# Sphingolipids in pooled human reference plasma (NIST SRM 1950)

This is the NIST SRM 1950 standard reference plasma, pooled from 100 adults aged 40 to 50 of both sexes. Sphingolipids, including sphingomyelins, ceramides, hexosyl- and lactosylceramides, sphingoid bases and their phosphates, were quantified by liquid chromatography–mass spectrometry. In plasma these lipids are carried mostly on lipoproteins.

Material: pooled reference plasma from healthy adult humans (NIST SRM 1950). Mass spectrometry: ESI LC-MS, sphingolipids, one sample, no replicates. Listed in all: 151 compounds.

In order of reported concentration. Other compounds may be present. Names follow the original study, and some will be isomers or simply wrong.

SM 34:1;O2; SM 42:2;O2; SM 42:3;O2; SM 40:2;O2; SM 34:0;O2; SM 36:1;O2; SM 40:1;O2; SM 42:1;O2; SM 36:2;O2; SM 38:1;O2; SM 32:1;O2; SM 41:1;O2; SM 38:2;O2; SM 33:1;O2.
SM 41:2;O2; SM 39:1;O2; SM 42:4;O2; SM 36:0;O2; LacCer 18:1;O2/16:0; SM 40:0;O2; Cer 18:1;O2/24:0; SM 38:0;O2; SM 35:0;O2; SM 35:1;O2; SM 43:2;O2; SM 40:3;O2; SM 43:1;O2; Cer 18:1;O2/22:0.
Cer 18:0;O2/24:0; SM 37:1;O2; HexCer 16:2;O2/23:0; Cer 18:2;O2/23:1; SM 32:0;O2; Cer 18:1;O2/24:1; SM 39:2;O2; LacCer 18:1;O2/24:1; SM 36:3;O2; SM 41:3;O2; Cer 18:0;O2/22:0; SM 34:2;O2; SM 33:0;O2; SM 32:2;O2.
Cer 18:0;O2/24:1; HexCer 18:1;O2/22:0; SM 38:3;O2; SM 43:3;O2; SM 44:3;O2; HexCer 18:1;O2/24:0; HexCer 16:1;O2/23:0; SM 44:2;O2; HexCer 18:1;O2/23:0; HexCer 18:2;O2/20:1; HexCer 18:1;O2/16:0; HexCer 18:1;O2/24:1; Cer 18:1;O2/16:0; Sphingosine 1-phosphate.
Cer 18:1;O2/23:0; Cer 18:1;O2/25:0; SM 31:0;O2; Cer 18:0;O2/16:0; LacCer 18:0;O2/16:0; SM 44:1;O2; SM 33:2;O2; Cer 18:2;O2/22:0; Cer 18:0;O2/26:2; LacCer 18:1;O2/24:0; HexCer 18:2;O2/20:0; LacCer 18:1;O2/22:0; Cer 18:0;O2/18:0; Cer 18:1;O2/20:0.
HexCer 18:2;O2/23:0; Cer 18:1;O2/18:0; LacCer 18:1;O2/14:0; Sphinganine 1-phosphate; Cer 18:2;O2/24:2; Cer 16:1;O2/22:0; Sphingosine; Cer 18:0;O2/20:0; Cer 18:2;O2/23:0; HexCer 18:1;O2/20:0; HexCer 18:2;O2/21:0; LacCer 18:1;O2/18:0; LacCer 18:0;O2/24:1; Sphinganine.
Cer 18:1;O2/26:0; HexCer 18:2;O2/22:0; Cer 16:1;O2/23:0; Cer 18:2;O2/16:0; LacCer 18:1;O2/18:1; Cer 18:0;O2/26:0; Cer 18:1;O2/19:0; SPBP 16:1;O2; LacCer 18:1;O2/20:0; Cer 18:0;O2/18:1; LacCer 18:0;O2/20:0; HexCer 16:1;O2/22:0; Cer 18:1;O2/26:1; HexCer 18:2;O2/24:1.
Cer 18:2;O2/20:0; LacCer 18:0;O2/14:0; LacCer 18:0;O2/18:1; Cer 18:0;O2/26:1; HexCer 18:2;O2/23:1; HexCer 18:1;O2/18:0; LacCer 18:1;O2/26:1; Cer 18:1;O2/18:1; LacCer 18:0;O2/24:0; HexCer 18:2;O2/24:2; HexCer 18:0;O2/26:2; HexCer 18:1;O2/26:1; HexCer 18:2;O2/16:0; HexCer 18:0;O2/20:0.
HexCer 18:1;O2/18:1; LacCer 18:0;O2/18:0; LacCer 18:1;O2/26:0; Cer 18:1;O2/14:0; Cer 18:0;O2/13:0; Cer 18:0;O2/14:0; HexCer 18:0;O2/24:0; HexCer 18:0;O2/22:0; HexCer 18:1;O2/26:0; HexCer 18:1;O2/25:0; Cer 18:0;O2/17:0; HexCer 18:0;O2/26:0; SPBP 19:1;O2; HexCer 18:1;O2/17:0.
Cer 18:1;O2/17:0; HexCer 18:0;O2/24:1; HexCer 18:0;O2/26:1; Cer 18:2;O2/21:0; Cer 18:2;O2/20:1; Cer 18:2;O2/18:1; Cer 18:0;O2/15:0; SPB 16:0;O2; HexCer 18:0;O2/17:0; Cer 18:2;O2/14:0; HexCer 18:1;O2/14:0; HexCer 16:1;O2/17:0; HexCer 18:0;O2/13:0; HexCer 18:0;O2/16:0.
HexCer 18:2;O2/18:1; HexCer 18:2;O2/14:0; HexCer 18:1;O2/19:0; HexCer 18:0;O2/14:0; SPBP 16:0;O2; HexCer 18:2;O2/15:0; HexCer 18:0;O2/18:0; Cer 18:2;O2/15:0; Cer 16:1;O2/17:0; HexCer 18:0;O2/18:1; Cer 16:2;O2/23:0.

Sphingomyelins dominate, and SM 34:1, most likely the d18:1/16:0 species, is the single largest. Among ceramides, the very-long-chain species with 24:0 and 22:0 acyl chains exceed the 16:0 species. Lactosylceramide with a 16:0 chain is the most prominent glycosphingolipid.